== Annotated metabolites in the muscle of adult female common prawns (Palaemon serratus) ==

Muscle was dissected from mature, gravid female common prawns collected off Normandy and matched for size and moult stage. The tissue was extracted in 75% methanol and analysed by untargeted reversed-phase LC-MS in positive ion mode, as part of a survey of organ and sex differences in this ecotoxicology model.

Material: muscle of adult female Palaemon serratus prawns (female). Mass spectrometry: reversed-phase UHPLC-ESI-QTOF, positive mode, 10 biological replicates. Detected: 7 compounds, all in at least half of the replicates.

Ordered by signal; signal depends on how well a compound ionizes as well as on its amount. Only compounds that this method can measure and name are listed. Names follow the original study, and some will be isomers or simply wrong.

IMP; Glutathione; Mannose 1-phosphate; Fructose 1-phosphate; NAD+; cGMP; N-Formylhistidine.

Inosine monophosphate dominates, as expected in crustacean muscle, where ATP is rapidly broken down to IMP after death.